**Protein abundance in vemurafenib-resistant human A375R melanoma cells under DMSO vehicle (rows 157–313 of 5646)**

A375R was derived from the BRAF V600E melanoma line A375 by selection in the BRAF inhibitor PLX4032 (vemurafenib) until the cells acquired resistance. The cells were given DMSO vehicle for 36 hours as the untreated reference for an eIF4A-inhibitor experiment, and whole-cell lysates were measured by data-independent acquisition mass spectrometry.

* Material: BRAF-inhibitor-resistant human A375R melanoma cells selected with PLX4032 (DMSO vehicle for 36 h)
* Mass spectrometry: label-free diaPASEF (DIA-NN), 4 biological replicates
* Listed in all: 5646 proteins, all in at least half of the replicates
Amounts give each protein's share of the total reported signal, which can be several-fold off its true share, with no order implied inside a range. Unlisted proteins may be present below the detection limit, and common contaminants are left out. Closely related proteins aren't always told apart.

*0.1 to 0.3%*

| gene | description |
| --- | --- |
| CCT2 | T-complex protein 1 subunit beta |
| DDX17 | Probable ATP-dependent RNA helicase DDX17 |
| DHX9 | ATP-dependent RNA helicase A |
| EEF1D | Elongation factor 1-delta |
| EIF5A | Eukaryotic translation initiation factor 5A-1 |
| FUS | RNA-binding protein FUS |
| GPI | Glucose-6-phosphate isomerase |
| HSPA1A/HSPA1B | Heat shock 70 kDa protein 1A |
| MATR3 | Matrin-3 |
| NACA | Nascent polypeptide-associated complex subunit alpha, muscle-specific form |
| PCBP2 | Poly(rC)-binding protein 2 |
| PHB1 | Prohibitin 1 |
| PYGB | Glycogen phosphorylase, brain form |
| RBMX | RNA-binding motif protein, X chromosome |
| RPL13A | Large ribosomal subunit protein uL13 |
| RPL27 | Large ribosomal subunit protein eL27 |
| RPL6 | Large ribosomal subunit protein eL6 |
| RPS21 | Small ribosomal subunit protein eS21 |
| RPS24 | Small ribosomal subunit protein eS24 |
| RPS27 | Small ribosomal subunit protein eS27 |
| SERBP1 | SERPINE1 mRNA-binding protein 1 |
| SNRPB | Small nuclear ribonucleoprotein-associated proteins B and B' |
| SNRPD3 | Small nuclear ribonucleoprotein Sm D3 |
| SOD1 | Superoxide dismutase [Cu-Zn] |
| SUMO3 | Small ubiquitin-related modifier 3 |
| TUBB4B | Tubulin beta-4B chain |
| UBA1 | Ubiquitin-like modifier-activating enzyme 1 |
| UBE2N | Ubiquitin-conjugating enzyme E2 N |
| YWHAG | 14-3-3 protein gamma |

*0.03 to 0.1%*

| gene name | description |
| --- | --- |
| ABRAXAS2 | BRISC complex subunit Abraxas 2 |
| AHCY | Adenosylhomocysteinase |
| ALDH18A1 | Delta-1-pyrroline-5-carboxylate synthase |
| ARF3 | ADP-ribosylation factor 3 |
| ATIC | Bifunctional purine biosynthesis protein ATIC |
| ATOX1 | Copper transport protein ATOX1 |
| ATP2A2 | Sarcoplasmic/endoplasmic reticulum calcium ATPase 2 |
| CACYBP | Calcyclin-binding protein |
| CAP1 | Adenylyl cyclase-associated protein 1 |
| CAPZA1 | F-actin-capping protein subunit alpha-1 |
| CAPZA2 | F-actin-capping protein subunit alpha-2 |
| CAPZB | F-actin-capping protein subunit beta |
| CBX3 | Chromobox protein homolog 3 |
| CCT3 | T-complex protein 1 subunit gamma |
| CCT4 | T-complex protein 1 subunit delta |
| CCT5 | T-complex protein 1 subunit epsilon |
| CCT6A | T-complex protein 1 subunit zeta |
| CCT7 | T-complex protein 1 subunit eta |
| CD44 | CD44 antigen |
| CDC37 | Hsp90 co-chaperone Cdc37 |
| CS | Citrate synthase, mitochondrial |
| DDX3X | ATP-dependent RNA helicase DDX3X |
| DTYMK | Thymidylate kinase |
| EEF1B2 | Elongation factor 1-beta |
| EIF4B | Eukaryotic translation initiation factor 4B |
| FASN | Fatty acid synthase |
| FAU | Ubiquitin-like FUBI-ribosomal protein eS30 fusion protein |
| FBL | rRNA 2'-O-methyltransferase fibrillarin |
| FH | Fumarate hydratase, mitochondrial |
| FLNA | Filamin-A |
| FSCN1 | Fascin |
| FUBP1 | Far upstream element-binding protein 1 |
| GDI2 | Rab GDP dissociation inhibitor beta |
| H2BC26 | Histone H2B type 3-B |
| HCFC1 | Host cell factor 1 |
| HDGF | Hepatoma-derived growth factor |
| HLA-DRA | HLA class II histocompatibility antigen, DR alpha chain |
| HNRNPA3 | Heterogeneous nuclear ribonucleoprotein A3 |
| HNRNPL | Heterogeneous nuclear ribonucleoprotein L |
| HNRNPR | Heterogeneous nuclear ribonucleoprotein R |
| HSPA1L | Heat shock 70 kDa protein 1-like |
| HSPA4 | Heat shock 70 kDa protein 4 |
| HSPB1 | Heat shock protein beta-1 |
| HSPH1 | Heat shock protein 105 kDa |
| ILF2 | Interleukin enhancer-binding factor 2 |
| ILF3 | Interleukin enhancer-binding factor 3 |
| IMPDH | Inosine-5'-monophosphate dehydrogenase |
| KATNAL2 | Katanin p60 ATPase-containing subunit A-like 2 |
| KHSRP | Far upstream element-binding protein 2 |
| KPNB1 | Importin subunit beta-1 |
| LRRC59 | Leucine-rich repeat-containing protein 59 |
| MAT2A | S-adenosylmethionine synthase isoform type-2 |
| MDH1 | Malate dehydrogenase, cytoplasmic |
| MT-CO2 | Cytochrome c oxidase subunit 2 |
| MYL6 | Myosin light polypeptide 6 |
| NDUFAB1 | Acyl carrier protein, mitochondrial |
| NME2P1 | Putative nucleoside diphosphate kinase |
| NONO | Non-POU domain-containing octamer-binding protein |
| P4HB | Protein disulfide-isomerase |
| PA2G4 | Proliferation-associated protein 2G4 |
| PABPC1 | Polyadenylate-binding protein |
| PABPC4 | Polyadenylate-binding protein 4 |
| PAFAH1B2 | Platelet-activating factor acetylhydrolase IB subunit alpha2 |
| PAICS | Bifunctional phosphoribosylaminoimidazole carboxylase/phosphoribosylaminoimidazole succinocarboxamide synthetase |
| PDIA3 | Protein disulfide-isomerase A3 |
| PDIA6 | Protein disulfide-isomerase A6 |
| PDXDC1 | Pyridoxal-dependent decarboxylase domain-containing protein 1 |
| PEBP1 | Phosphatidylethanolamine-binding protein 1 |
| PFN2 | Profilin-2 |
| PHGDH | D-3-phosphoglycerate dehydrogenase |
| PLEC | Plectin |
| PPIB | Peptidyl-prolyl cis-trans isomerase B |
| PPP1CB | Serine/threonine-protein phosphatase PP1-beta catalytic subunit |
| PRDX2 | Peroxiredoxin-2 |
| PRDX3 | Thioredoxin-dependent peroxide reductase, mitochondrial |
| PRDX5 | Peroxiredoxin-5, mitochondrial |
| PSMA1 | Proteasome subunit alpha type-1 |
| PSMA6 | Proteasome subunit alpha type-6 |
| PSMA7 | Proteasome subunit alpha type-7 |
| PSME3 | Proteasome activator complex subunit 3 |
| PTBP1 | Polypyrimidine tract-binding protein 1 |
| PTGES3 | Prostaglandin E synthase 3 |
| RAB1B | Ras-related protein Rab-1B |
| RAB5C | Ras-related protein Rab-5C |
| RBBP7 | Histone-binding protein RBBP7 |
| RBM8A | RNA-binding protein 8A |
| RPA1 | Replication protein A 70 kDa DNA-binding subunit |
| RPL10A | Large ribosomal subunit protein uL1 |
| RPL15 | Large ribosomal subunit protein eL15 |
| RPL17 | Large ribosomal subunit protein uL22 |
| RPL18A | Large ribosomal subunit protein eL20 |
| RPL19 | Large ribosomal subunit protein eL19 |
| RPL24 | Large ribosomal subunit protein eL24 |
| RPL32 | Large ribosomal subunit protein eL32 |
| RPL5 | Large ribosomal subunit protein uL18 |
| RPL7 | Large ribosomal subunit protein uL30 |
| RPL8 | Large ribosomal subunit protein uL2 |
| RPS12 | Small ribosomal subunit protein eS12 |
| RPS15A | Small ribosomal subunit protein uS8 |
| RPS17 | Small ribosomal subunit protein eS17 |
| RPS23 | Small ribosomal subunit protein uS12 |
| RPS3A | Small ribosomal subunit protein eS1 |
| RTN4 | Reticulon-4 |
| RUVBL1 | RuvB-like 1 |
| SF1 | Splicing factor 1 |
| SLC25A3 | Solute carrier family 25 member 3 |
| SLC25A4 | ADP/ATP translocase 1 |
| SLC2A1 | Solute carrier family 2, facilitated glucose transporter member 1 |
| SLC7A5 | Large neutral amino acids transporter small subunit 1 |
| SNRPD1 | Small nuclear ribonucleoprotein Sm D1 |
| SNRPE | Small nuclear ribonucleoprotein E |
| SNRPGP15/SNRPG | Putative small nuclear ribonucleoprotein G-like protein 15 |
| SRP14 | Signal recognition particle 14 kDa protein |
| SRSF1 | Serine/arginine-rich splicing factor 1 |
| SRSF7 | Serine/arginine-rich splicing factor 7 |
| SSBP1 | Single-stranded DNA-binding protein, mitochondrial |
| STMN1 | Stathmin |
| STOML2 | Stomatin-like protein 2, mitochondrial |
| SUB1 | Activated RNA polymerase II transcriptional coactivator p15 |
| SYNCRIP | Heterogeneous nuclear ribonucleoprotein Q |
| TARS1 | Threonine--tRNA ligase 1, cytoplasmic |
| TCP1 | T-complex protein 1 subunit alpha |
| TMPO | Lamina-associated polypeptide 2, isoform alpha |
| TPT1 | Translationally-controlled tumor protein |
| TUBA1A | Tubulin alpha-1A chain |
| VAC14 | Protein VAC14 homolog |
| XRCC5 | X-ray repair cross-complementing protein 5 |
| XRCC6 | X-ray repair cross-complementing protein 6 |